## Sus scrofa ZNF326 – DBIRD complex subunit ZNF326 [A0A287BHC7]

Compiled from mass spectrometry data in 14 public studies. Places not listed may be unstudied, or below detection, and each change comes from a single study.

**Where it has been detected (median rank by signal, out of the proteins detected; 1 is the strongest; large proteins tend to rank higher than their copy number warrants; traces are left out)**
* granulosa cells — #1300 of 4300 (1 study)
* pancreatic ductal organoids — #2000 of 8300 (1 study)
* IPEC-J2 cells (Sus scrofa with Salmonella enterica) — #1200 of 2100 (1 study)
* IPEC-J2 cells — #1200 of 2000 (1 study)
* liver — #2500 of 5600 (1 study)
* pancreas — #2900 of 6500 (2 studies, 2600 to 3200)
* jejunum — #2300 of 3500 (1 study)
* lung — #2700 of 4600 (1 study)
* caudate nucleus — #3200 of 5100 (1 study)
* anterior pituitary cells — #3800 of 6400 (1 study)
* endometrium — #3500 of 5100 (1 study)
* lung — #4100 of 6100 (1 study)

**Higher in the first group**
* Duchenne muscular dystrophy model (DMD exon 52 deletion) vs wild type [skeletal muscle (tibialis cranialis) of 3.5-month-old pigs]: 1.8x (n=3)

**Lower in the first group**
* 6 months vs 0 months old, large-body Lijiang pigs [longissimus dorsi muscle of large-body Lijiang pigs]: 2.3x (n=3)